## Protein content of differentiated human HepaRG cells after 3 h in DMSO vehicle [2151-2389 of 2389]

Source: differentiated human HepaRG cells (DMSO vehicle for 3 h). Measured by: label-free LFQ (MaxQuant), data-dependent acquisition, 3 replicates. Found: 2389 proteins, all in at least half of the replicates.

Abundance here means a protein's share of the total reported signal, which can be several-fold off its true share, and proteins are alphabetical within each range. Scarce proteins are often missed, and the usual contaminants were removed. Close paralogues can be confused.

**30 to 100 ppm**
ADSS2 (Adenylosuccinate synthetase isozyme 2); AKAP12 (A-kinase anchor protein 12); ARL2 (ADP-ribosylation factor-like protein 2); BAG6 (Large proline-rich protein BAG6); CIAO1 (Probable cytosolic iron-sulfur protein assembly protein CIAO1); CMAS (N-acylneuraminate cytidylyltransferase); DNAJB4 (DnaJ homolog subfamily B member 4); EIF1B (Eukaryotic translation initiation factor 1b); ERAP1 (Endoplasmic reticulum aminopeptidase 1); FLOT1 (Flotillin-1); FSIP2 (Fibrous sheath-interacting protein 2).
GMDS (GDP-mannose 4,6 dehydratase); GNA13 (Guanine nucleotide-binding protein subunit alpha-13); GOLIM4 (Golgi integral membrane protein 4); ILKAP (Integrin-linked kinase-associated serine/threonine phosphatase 2C); LRRFIP1 (Leucine-rich repeat flightless-interacting protein 1); MARS1 (Methionine--tRNA ligase, cytoplasmic); MOCS1 (Molybdenum cofactor biosynthesis protein 1); MRPL19 (Large ribosomal subunit protein bL19m); MRRF (Ribosome-recycling factor, mitochondrial); NFKB1 (Nuclear factor NF-kappa-B p105 subunit); NSUN2 (RNA cytosine C(5)-methyltransferase NSUN2).
NUDT6 (Nucleoside diphosphate-linked moiety X motif 6); OSGEP (tRNA N6-adenosine threonylcarbamoyltransferase); PALM2AKAP2 (PALM2-AKAP2 fusion protein); PITPNA (Phosphatidylinositol transfer protein alpha isoform); PPOX (Protoporphyrinogen oxidase); RAB3GAP2 (Rab3 GTPase-activating protein non-catalytic subunit); RDH16 (Retinol dehydrogenase 16); SCRIB (Protein scribble homolog); SEC23B (Protein transport protein Sec23B); SGSH (N-sulphoglucosamine sulphohydrolase); TIMM21 (Mitochondrial import inner membrane translocase subunit Tim21).

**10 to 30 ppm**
ABCB10 (ATP-binding cassette sub-family B member 10, mitochondrial); ABCF3 (ATP-binding cassette sub-family F member 3); ABHD16A (Phosphatidylserine lipase ABHD16A); ABI1 (Abl interactor 1); ABLIM3 (Actin-binding LIM protein 3); ACBD3 (Golgi resident protein GCP60); ADD1 (Alpha-adducin); ADGRE5 (Adhesion G protein-coupled receptor E5); ADH1A (Alcohol dehydrogenase 1A); AGRN (Agrin); ALDH16A1 (Aldehyde dehydrogenase family 16 member A1).
ALG2 (Alpha-1,3/1,6-mannosyltransferase ALG2); AMACR (Alpha-methylacyl-CoA racemase); ANXA9 (Annexin A9); ASPM (Abnormal spindle-like microcephaly-associated protein); ATL2 (Atlastin-2); ATP1B2 (Sodium/potassium-transporting ATPase subunit beta-2); ATP6V1C1 (V-type proton ATPase subunit C 1); ATXN10 (Ataxin-10); CBX1 (Chromobox protein homolog 1); CD109 (CD109 antigen); CD9 (CD9 antigen).
CDH1 (Cadherin-1); CDIPT (CDP-diacylglycerol--inositol 3-phosphatidyltransferase); CEP290 (Centrosomal protein of 290 kDa); CERT1 (Ceramide transfer protein); CFB (Complement factor B); CHI3L1 (Chitinase-3-like protein 1); COG2 (Conserved oligomeric Golgi complex subunit 2); COMMD3 (COMM domain-containing protein 3); COPG2 (Coatomer subunit gamma-2); COPS7A (COP9 signalosome complex subunit 7a); COX11 (Cytochrome c oxidase assembly protein COX11, mitochondrial).
CRYAB (Alpha-crystallin B chain); CST3 (Cystatin-C); CTNNBL1 (Beta-catenin-like protein 1); CUL2 (Cullin-2); CUL4A/CUL4B (Cullin-4A); CXADR (Coxsackievirus and adenovirus receptor); CYP4F22 (Ultra-long-chain fatty acid omega-hydroxylase); DCTPP1 (dCTP pyrophosphatase 1); DDB2 (DNA damage-binding protein 2); DHX30 (ATP-dependent RNA helicase DHX30); DIAPH2 (Protein diaphanous homolog 2).
DMD (Dystrophin); DNAJC19 (Mitochondrial import inner membrane translocase subunit TIM14); DNAJC3 (DnaJ homolog subfamily C member 3); DYSF (Dysferlin); ECPAS (Proteasome adapter and scaffold protein ECM29); EEFSEC (Selenocysteine-specific elongation factor); EGFR (Epidermal growth factor receptor); EIF2AK2 (Interferon-induced, double-stranded RNA-activated protein kinase); EIF2B1 (Translation initiation factor eIF2B subunit alpha); EIF2B2 (Translation initiation factor eIF2B subunit beta); ENDOG (Endonuclease G, mitochondrial).
EXOC7 (Exocyst complex component 7); FAM234A (Protein FAM234A); FASTKD5 (FAST kinase domain-containing protein 5, mitochondrial); FGGY (FGGY carbohydrate kinase domain-containing protein); FLII (Protein flightless-1 homolog); FTO (Alpha-ketoglutarate-dependent dioxygenase FTO); GALNT1 (Polypeptide N-acetylgalactosaminyltransferase 1); GBF1 (Golgi-specific brefeldin A-resistance guanine nucleotide exchange factor 1); GDAP1 (Ganglioside-induced differentiation-associated protein 1); GEMIN5 (Gem-associated protein 5); GET4 (Golgi to ER traffic protein 4 homolog).
GHDC (GH3 domain-containing protein); GIPC2 (PDZ domain-containing protein GIPC2); GIT2 (ARF GTPase-activating protein GIT2); GNAI1 (Guanine nucleotide-binding protein G(i) subunit alpha-1); GNAI3 (Guanine nucleotide-binding protein G(i) subunit alpha-3); GNG5 (Guanine nucleotide-binding protein G(I)/G(S)/G(O) subunit gamma-5); GOLPH3 (Golgi phosphoprotein 3); GTF2I (General transcription factor II-I); GYG1 (Glycogenin-1); HM13 (Signal peptide peptidase); HMBS (Porphobilinogen deaminase).
HMGB2 (High mobility group protein B2); HNRNPC/HNRNPCL4/HNRNPCL1/… (Heterogeneous nuclear ribonucleoproteins C1/C2); HSP90AB4P (Putative heat shock protein HSP 90-beta 4); HYDIN (Hydrocephalus-inducing protein homolog); IGF2BP2 (Insulin-like growth factor 2 mRNA-binding protein 2); IPO4 (Importin-4); IRGQ (Immunity-related GTPase family Q protein); ISCU (Iron-sulfur cluster assembly enzyme ISCU); ITGB5 (Integrin beta-5); KANK2 (KN motif and ankyrin repeat domain-containing protein 2); KPNA1 (Importin subunit alpha-5).
KYNU (Kynureninase); LDAH (Lipid droplet-associated hydrolase); LGALS4 (Galectin-4); LNPK (Endoplasmic reticulum junction formation protein lunapark); LRBA (Lipopolysaccharide-responsive and beige-like anchor protein); LRSAM1 (E3 ubiquitin-protein ligase LRSAM1); LYN/HCK (Tyrosine-protein kinase Lyn); LZIC (Protein LZIC); MACF1 (Microtubule-actin cross-linking factor 1, isoforms 1/2/3/4/5); MAN2B2 (Epididymis-specific alpha-mannosidase); MAN2C1 (Alpha-mannosidase 2C1).
MAP1S (Microtubule-associated protein 1S); MAP2K4 (Dual specificity mitogen-activated protein kinase kinase 4); MCM3 (DNA replication licensing factor MCM3); MCM4 (DNA replication licensing factor MCM4); MCM5 (DNA replication licensing factor MCM5); MCM7 (DNA replication licensing factor MCM7); MED13 (Mediator of RNA polymerase II transcription subunit 13); MGLL (Monoglyceride lipase); MIPEP (Mitochondrial intermediate peptidase); MSH2 (DNA mismatch repair protein Msh2); MSMO1 (Methylsterol monooxygenase 1).
MTFP1 (Mitochondrial fission process protein 1); MTOR (Serine/threonine-protein kinase mTOR); MYO15A (Unconventional myosin-XV); MYO1D (Unconventional myosin-Id); NARS2 (Asparaginyl-tRNA synthetase); NEK9 (Serine/threonine-protein kinase Nek9); NMT2 (Glycylpeptide N-tetradecanoyltransferase 2); OTULIN (Ubiquitin thioesterase otulin); OVCA2 (Esterase OVCA2); PAPSS1 (Bifunctional 3'-phosphoadenosine 5'-phosphosulfate synthase 1); PARS2 (Probable proline--tRNA ligase, mitochondrial).
PDCD4 (Programmed cell death protein 4); PGK2 (Phosphoglycerate kinase 2); PGP (Glycerol-3-phosphate phosphatase); PHF5A (PHD finger-like domain-containing protein 5A); PHKG2 (Phosphorylase b kinase gamma catalytic chain, liver/testis isoform); PIP4K2C (Phosphatidylinositol 5-phosphate 4-kinase type-2 gamma); PLAA (Phospholipase A-2-activating protein); PML (Protein PML); POLR2H (DNA-directed RNA polymerases I, II, and III subunit RPABC3); PPID (Peptidyl-prolyl cis-trans isomerase D); PPIH (Peptidyl-prolyl cis-trans isomerase H).
PPIL3 (Peptidyl-prolyl cis-trans isomerase-like 3); PPP1R14B (Protein phosphatase 1 regulatory subunit 14B); PPP2R5D (Serine/threonine-protein phosphatase 2A 56 kDa regulatory subunit delta isoform); PREPL (Prolyl endopeptidase-like); PRKCA (Protein kinase C alpha type); PRMT1 (Protein arginine N-methyltransferase 1); PRODH2 (Hydroxyproline dehydrogenase); PRPSAP1 (Phosphoribosyl pyrophosphate synthase-associated protein 1); PSPH (Phosphoserine phosphatase); PTGR3 (Prostaglandin reductase 3); PTRH1 (Peptidyl-tRNA hydrolase).
PUS1 (Pseudouridylate synthase 1 homolog); PXMP2 (Peroxisomal membrane protein 2); PXN (Paxillin); PYCR3 (Pyrroline-5-carboxylate reductase 3); QNG1 (Queuosine 5'-phosphate N-glycosylase/hydrolase); RABGGTA (Geranylgeranyl transferase type-2 subunit alpha); RAD50 (DNA repair protein RAD50); RAPH1 (Ras-associated and pleckstrin homology domains-containing protein 1); RBM4/RBM4B (RNA-binding protein 4); RBP5 (Retinol-binding protein 5); REXO2 (Oligoribonuclease, mitochondrial).
ROCK2 (Rho-associated protein kinase 2); ROMO1 (Reactive oxygen species modulator 1); RPRD1B (Regulation of nuclear pre-mRNA domain-containing protein 1B); S100A2 (Protein S100-A2); SARS2 (Serine--tRNA ligase, mitochondrial); SEC16A (Protein transport protein Sec16A); SEC63 (Translocation protein SEC63 homolog); SERPINA3 (Alpha-1-antichymotrypsin); SERPING1 (Plasma protease C1 inhibitor); SETD7 (Histone-lysine N-methyltransferase SETD7); SF3A2 (Splicing factor 3A subunit 2).
SF3B1 (Splicing factor 3B subunit 1); SLC25A15 (Mitochondrial ornithine transporter 1); SLC27A4 (Long-chain fatty acid transport protein 4); SLK (STE20-like serine/threonine-protein kinase); SMU1 (WD40 repeat-containing protein SMU1); SNAP23 (Synaptosomal-associated protein 23); SNRNP200 (U5 small nuclear ribonucleoprotein 200 kDa helicase); SNTB2 (Beta-2-syntrophin); SNX4 (Sorting nexin-4); STAM (Signal transducing adapter molecule 1); STX16 (Syntaxin-16).
STX18 (Syntaxin-18); STXBP3 (Syntaxin-binding protein 3); SYAP1 (Synapse-associated protein 1); TBCD (Tubulin-specific chaperone D); TCAF1 (TRPM8 channel-associated factor 1); TCEA3 (Transcription elongation factor A protein 3); TIAL1 (Nucleolysin TIAR); TMEM126A (Transmembrane protein 126A); TMEM214 (Transmembrane protein 214); TMEM97 (Sigma intracellular receptor 2); TNS1 (Tensin-1).
TOM1L2 (TOM1-like protein 2); TOMM34 (Mitochondrial import receptor subunit TOM34); TOP1 (DNA topoisomerase 1); TRMT1L (tRNA (guanine(27)-N(2))-dimethyltransferase); TUBG2/TUBG1 (Tubulin gamma-2 chain); TYRO3 (Tyrosine-protein kinase receptor TYRO3); UBE2Z (Ubiquitin-conjugating enzyme E2 Z); UBE4A (Ubiquitin conjugation factor E4 A); UBR4 (E3 ubiquitin-protein ligase UBR4); UBXN4 (UBX domain-containing protein 4); USP15 (Ubiquitin carboxyl-terminal hydrolase 15).
VPS16 (Vacuolar protein sorting-associated protein 16 homolog); VPS26B (Vacuolar protein sorting-associated protein 26B); WASF2 (Actin-binding protein WASF2); WASL (Actin nucleation-promoting factor WASL); WDR44 (WD repeat-containing protein 44); ZPR1 (Zinc finger protein ZPR1).

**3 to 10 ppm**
CAD (Multifunctional protein CAD); UBE3C (Ubiquitin-protein ligase E3C).